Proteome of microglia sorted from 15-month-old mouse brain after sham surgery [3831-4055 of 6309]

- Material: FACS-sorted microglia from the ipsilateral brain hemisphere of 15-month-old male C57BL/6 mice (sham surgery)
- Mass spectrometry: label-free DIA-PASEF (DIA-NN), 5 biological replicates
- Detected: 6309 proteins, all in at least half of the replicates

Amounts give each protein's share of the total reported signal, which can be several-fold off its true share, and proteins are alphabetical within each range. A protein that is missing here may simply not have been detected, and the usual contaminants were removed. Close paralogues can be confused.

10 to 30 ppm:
symbol	accession	protein_name
5031439G07Rik	B1APX2	RIKEN cDNA 5031439G07 gene
Abcf2	Q99LE6	ATP-binding cassette sub-family F member 2
Abhd10	Q6PE15	Palmitoyl-protein thioesterase ABHD10, mitochondrial
Abraxas1	Q8BPZ8	BRCA1-A complex subunit Abraxas 1
Adap1	E9PY16	ArfGAP with dual PH domains 1
Agl	F8VPN4	Glycogen debranching enzyme
Aim2	Q91VJ1	Interferon-inducible protein AIM2
Akna	Q80VW7	Microtubule organization protein AKNA
Akt1s1	Q9D1F4	Proline-rich AKT1 substrate 1
Alcam	Q61490	CD166 antigen
Alg13	Q9D8C3	UDP-N-acetylglucosamine transferase subunit ALG13
Araf	P04627	Serine/threonine-protein kinase A-Raf
Arfgap3	Q9D8S3	ADP-ribosylation factor GTPase-activating protein 3
Arfrp1	Q8BXL7	ADP-ribosylation factor-related protein 1
Arid2	E9Q7E2	AT-rich interactive domain-containing protein 2
Arl4c	P61208	ADP-ribosylation factor-like protein 4C
Armc8	Q9DBR3	Armadillo repeat-containing protein 8
Ass1	P16460	Argininosuccinate synthase
Atf7	Q8R0S1	Cyclic AMP-dependent transcription factor ATF-7
Atg16l1	Q8C0J2	Autophagy-related protein 16-1
Atp2b3	A2ALL9	Calcium-transporting ATPase
Bag3	Q9JLV1	BAG family molecular chaperone regulator 3
Bpgm	P15327	Bisphosphoglycerate mutase
Brap	Q99MP8	BRCA1-associated protein
Brcc3	P46737	Lys-63-specific deubiquitinase BRCC36
Brd7	O88665	Bromodomain-containing protein 7
Bysl	O54825	Bystin
Cabin1	G3X8Q1	Calcineurin-binding protein cabin-1
Cacna2d1	O08532	Voltage-dependent calcium channel subunit alpha-2/delta-1
Ccny	Q8BGU5	Cyclin-Y
Cd177	Q8R2S8	CD177 antigen
Cdk6	Q64261	Cyclin-dependent kinase 6
Cdkal1	Q91WE6	Threonylcarbamoyladenosine tRNA methylthiotransferase
Cep350	E9Q309	Centrosome-associated protein 350
Chn2	Q3V2R3	Chimaerin
Cntfr	O88507	Ciliary neurotrophic factor receptor subunit alpha
Coq3	Q8BMS4	Ubiquinone biosynthesis O-methyltransferase, mitochondrial
Cp	Q61147	Ceruloplasmin
Crtc3	Q91X84	CREB-regulated transcription coactivator 3
Csnk1e	Q9JMK2	Casein kinase I isoform epsilon
Ctr9	Q62018	RNA polymerase-associated protein CTR9 homolog
Cyb5d2	Q5SSH8	Neuferricin
Cyria	Q8BHZ0	CYFIP-related Rac1 interactor A
Dag1	Q62165	Dystroglycan 1
Dctpp1	Q9QY93	dCTP pyrophosphatase 1
Degs1	O09005	Sphingolipid delta(4)-desaturase DES1
Dlg1	Q811D0	Disks large homolog 1
Dnaja4	Q9JMC3	DnaJ homolog subfamily A member 4
Dnajb14	Q149L6	DnaJ homolog subfamily B member 14
Dnajb4	Q9D832	DnaJ homolog subfamily B member 4
Drg2	Q9QXB9	Developmentally-regulated GTP-binding protein 2
Eipr1	Q8K0G5	EARP and GARP complex-interacting protein 1
Eng	Q63961	Endoglin
Epn2	Q8CHU3	Epsin-2
Erlec1	Q8VEH8	Endoplasmic reticulum lectin 1
Evi2b	Q8VD58	Protein EVI2B
Exoc5	Q3TPX4	Exocyst complex component 5
Exoc6b	A6H5Z3	Exocyst complex component 6B
Ezh1	P70351	Histone-lysine N-methyltransferase EZH1
Faf1	P54731	FAS-associated factor 1
Fam136a	Q9CR98	Protein FAM136A
Fbxl20	Q9CZV8	F-box/LRR-repeat protein 20
Fbxo2	Q80UW2	F-box only protein 2
Fmnl2	A2APV2	Formin-like protein 2
Foxo3	Q9WVH4	Forkhead box protein O3
FRRS1	Q8K385	Ferric-chelate reductase 1
Ftsj3	Q9DBE9	pre-rRNA 2'-O-ribose RNA methyltransferase FTSJ3
Fundc2	Q9D6K8	FUN14 domain-containing protein 2
Gadd45gip1	Q9CR59	Large ribosomal subunit protein mL64
Gbp3	Q61107	Guanylate-binding protein 3
Get4	Q9D1H7	Golgi to ER traffic protein 4 homolog
Gfm1	Q8K0D5	Elongation factor G, mitochondrial
Ggt5	Q9Z2A9	Glutathione hydrolase 5 proenzyme
Gna15	P30678	Guanine nucleotide-binding protein subunit alpha-15
Gnb5	P62881	Guanine nucleotide-binding protein subunit beta-5
Golph3l	Q8R088	Golgi phosphoprotein 3-like
Grwd1	Q810D6	Glutamate-rich WD repeat-containing protein 1
Gstz1	Q9WVL0	Maleylacetoacetate isomerase
Gtf2e1	Q9D0D5	General transcription factor IIE subunit 1
Gtf2f1	Q3THK3	General transcription factor IIF subunit 1
Huwe1	Q7TMY8	E3 ubiquitin-protein ligase HUWE1
Ifi211	P0DOV1	Interferon-activable protein 211
Ino80c	Q8BHA0	INO80 complex subunit C
Inpp1	P49442	Inositol polyphosphate 1-phosphatase
Kansl1	Q80TG1	KAT8 regulatory NSL complex subunit 1
Kansl2	Q8BQR4	KAT8 regulatory NSL complex subunit 2
Kdm2a	P59997	Lysine-specific demethylase 2A
Kdm6a	O70546	Lysine-specific demethylase 6A
Kif2a	P28740	Kinesin-like protein KIF2A
L2hgdh	Q91YP0	L-2-hydroxyglutarate dehydrogenase, mitochondrial
Lgals8	Q9JL15	Galectin-8
Lig3	P97386	DNA ligase 3
Luzp2	Q8BGY3	Leucine zipper protein 2
Mafk	Q61827	Transcription factor MafK
Mblac2	Q8BL86	Acyl-coenzyme A thioesterase MBLAC2
Meaf6	Q2VPQ9	Chromatin modification-related protein MEAF6
Med1	Q925J9	Mediator of RNA polymerase II transcription subunit 1
Med8	Q9D7W5	Mediator of RNA polymerase II transcription subunit 8
Mettl14	Q3UIK4	N(6)-adenosine-methyltransferase non-catalytic subunit METTL14
Mgat2	Q921V5	Alpha-1,6-mannosyl-glycoprotein 2-beta-N-acetylglucosaminyltransferase
Mios	Q8VE19	GATOR2 complex protein MIOS
Mob3a	Q8BSU7	MOB kinase activator 3A
Mpc2	Q9D023	Mitochondrial pyruvate carrier 2
Mras	O08989	Ras-related protein M-Ras
Mrpl18	Q9CQL5	Large ribosomal subunit protein uL18m
Mrpl23	O35972	Large ribosomal subunit protein uL23m
Mrps11	Q9DCA2	Small ribosomal subunit protein uS11m
Mrps16	Q9CPX7	Small ribosomal subunit protein bS16m
Mrrf	Q9D6S7	Ribosome-recycling factor, mitochondrial
Mtfp1	Q9CRB8	Mitochondrial fission process protein 1
Myd88	P22366	Myeloid differentiation primary response protein MyD88
Myo1d	Q5SYD0	Unconventional myosin-Id
Naa30	Q8CES0	N-alpha-acetyltransferase 30
Naa38	Q9D2U5	N-alpha-acetyltransferase 38, NatC auxiliary subunit
Naip2	Q9QUK4	Baculoviral IAP repeat-containing protein 1b
Nat10	Q8K224	RNA cytidine acetyltransferase
Ncs1	Q8BNY6	Neuronal calcium sensor 1
Nfasc	Q810U3	Neurofascin
Nfxl1	E9Q8I7	Nuclear transcription factor, X-box binding-like 1
Nif3l1	Q9EQ80	NIF3-like protein 1
Ntmt1	Q8R2U4	N-terminal Xaa-Pro-Lys N-methyltransferase 1
Nup42	Q8CIC2	Nucleoporin NUP42
Nxt2	Q3UNA4	NTF2-related export protein 2
Parg	O88622	Poly(ADP-ribose) glycohydrolase
Pcmtd1	P59913	Protein-L-isoaspartate O-methyltransferase domain-containing protein 1
Pde12	Q3TIU4	2',5'-phosphodiesterase 12
Pde6d	O55057	Retinal rod rhodopsin-sensitive cGMP 3',5'-cyclic phosphodiesterase subunit delta
Pdxp	P60487	Chronophin
Pes1	Q9EQ61	Pescadillo homolog
Pgam5	Q8BX10	Serine/threonine-protein phosphatase PGAM5, mitochondrial
Phc2	Q9QWH1	Polyhomeotic-like protein 2
Plaat3	Q8R3U1	Phospholipase A and acyltransferase 3
Plcb2	A3KGF7	1-phosphatidylinositol 4,5-bisphosphate phosphodiesterase beta-2
Plekha2	Q9ERS5	Pleckstrin homology domain-containing family A member 2
Plin1	Q8CGN5	Perilipin-1
Plin3	Q9DBG5	Perilipin-3
Pofut2	Q8VHI3	GDP-fucose protein O-fucosyltransferase 2
Ppcs	Q8VDG5	Phosphopantothenate--cysteine ligase
Ppp2r5a	Q6PD03	Serine/threonine-protein phosphatase 2A 56 kDa regulatory subunit alpha isoform
Ppp2r5e	Q61151	Serine/threonine-protein phosphatase 2A 56 kDa regulatory subunit epsilon isoform
Ppp4r1	Q8K2V1	Serine/threonine-protein phosphatase 4 regulatory subunit 1
Prkca	P20444	Protein kinase C alpha type
Prpf40b	Q80W14	Pre-mRNA-processing factor 40 homolog B
Psph	Q99LS3	Phosphoserine phosphatase
Ptrh2	Q8R2Y8	Peptidyl-tRNA hydrolase 2, mitochondrial
Q91WE4	Q91WE4	UPF0729 protein C18orf32 homolog
Rab39a	Q8BHD0	Ras-related protein Rab-39A
Rasa1	E9PYG6	Ras GTPase-activating protein 1
Rasa3	Q60790	Ras GTPase-activating protein 3
Rasal3	Q8C2K5	RAS protein activator like-3
Rbpj	P31266	Recombining binding protein suppressor of hairless
Rdh11	Q9QYF1	Retinol dehydrogenase 11
Rere	Q80TZ9	Arginine-glutamic acid dipeptide repeats protein
Rgs19	Q9CX84	Regulator of G-protein signaling 19
Rgs2	O08849	Regulator of G-protein signaling 2
Rmc1	Q8VC42	Regulator of MON1-CCZ1 complex
Rreb1	Q3UH06	Ras-responsive element-binding protein 1
Rtf2	Q99K95	Replication termination factor 2
Rusf1	Q91W34	RUS family member 1
Sall2	Q9QX96	Sal-like protein 2
Scfd2	Q8BTY8	Sec1 family domain-containing protein 2
Scg2	Q03517	Secretogranin-2
Sdhc	Q9CZB0	Succinate dehydrogenase cytochrome b560 subunit, mitochondrial
Sec14l2	Q99J08	SEC14-like protein 2
Selenoh	Q3UQA7	Selenoprotein H
Selenos	Q9BCZ4	Selenoprotein S
Setd1b	Q8CFT2	Histone-lysine N-methyltransferase SETD1B
Sla	Q60898	Src-like-adapter
Slc7a6os	Q7TPE5	Probable RNA polymerase II nuclear localization protein SLC7A6OS
Slc7a8	Q9QXW9	Large neutral amino acids transporter small subunit 2
Smad4	P97471	Mothers against decapentaplegic homolog 4
Smpd4	Q6ZPR5	Sphingomyelin phosphodiesterase 4
Sms	P97355	Spermine synthase
Snx29	Q9D3S3	Sorting nexin-29
Sorbs2	Q3UTJ2	Sorbin and SH3 domain-containing protein 2
Sp1	O89090	Transcription factor Sp1
Sptlc1	O35704	Serine palmitoyltransferase 1
Spty2d1	Q68FG3	Protein SPT2 homolog
Stom	P54116	Stomatin
Stx5	Q8K1E0	Syntaxin-5
Surf6	P70279	Surfeit locus protein 6
Syngr3	Q8R191	Synaptogyrin-3
Syt5	Q9R0N5	Synaptotagmin-5
Taco1	Q8K0Z7	Translational activator of cytochrome c oxidase 1
Tagln3	Q9R1Q8	Transgelin-3
Tbl2	Q9R099	Transducin beta-like protein 2
Tfcp2	Q9ERA0	Alpha-globin transcription factor CP2
Tgs1	Q923W1	Trimethylguanosine synthase
Timm29	Q8BGX2	Mitochondrial import inner membrane translocase subunit Tim29
Tmem175	Q9CXY1	Endosomal/lysosomal proton channel TMEM175
Tmem19	Q91W52	Transmembrane protein 19
Tmem209	Q8BRG8	Transmembrane protein 209
Tmem214	Q8BM55	Transmembrane protein 214
Tnrc6b	Q8BKI2	Trinucleotide repeat-containing gene 6B protein
Tor1aip2	Q8BYU6	Torsin-1A-interacting protein 2
Tor2a	Q8R1J9	Torsin-2A
Tprg1l	Q9DBS2	Tumor protein p63-regulated gene 1-like protein
Tprkb	Q8QZZ7	EKC/KEOPS complex subunit Tprkb
Tpst2	O88856	Protein-tyrosine sulfotransferase 2
Traf5	P70191	TNF receptor-associated factor 5
Trafd1	Q3UDK1	TRAF-type zinc finger domain-containing protein 1
Trak1	Q6PD31	Trafficking kinesin-binding protein 1
Trim24	Q64127	Transcription intermediary factor 1-alpha
Trim36	Q80WG7	E3 ubiquitin-protein ligase Trim36
Ttc4	Q8R3H9	Tetratricopeptide repeat protein 4
Usp15	Q8R5H1	Ubiquitin carboxyl-terminal hydrolase 15
Usp4	P35123	Ubiquitin carboxyl-terminal hydrolase 4
Usp48	Q3V0C5	Ubiquitin carboxyl-terminal hydrolase 48
Utp14a	Q640M1	U3 small nucleolar RNA-associated protein 14 homolog A
Vcan	Q62059	Versican core protein
Vrk2	Q8BN21	Serine/threonine-protein kinase VRK2
Vti1a	O89116	Vesicle transport through interaction with t-SNAREs homolog 1A
Wbp4	Q61048	WW domain-binding protein 4
Wdr36	Q3TA68	WD repeat domain 36
Wdr45b	Q9CR39	WD repeat domain phosphoinositide-interacting protein 3
Wdr47	Q8CGF6	WD repeat-containing protein 47
Xab2	Q9DCD2	Pre-mRNA-splicing factor SYF1
Xpot	Q9CRT8	Exportin-T
Zbp1	Q9QY24	Z-DNA-binding protein 1
Zmynd11	Q8R5C8	Zinc finger MYND domain-containing protein 11
Znf22	Q9ERU3	Zinc finger protein 22
Znf691	Q3TDE8	Zinc finger protein 691
Znf787	Q8BIF9	Zinc finger protein 787
Znfx1	Q8R151	NFX1-type zinc finger-containing protein 1
Zzz3	Q6KAQ7	ZZ-type zinc finger-containing protein 3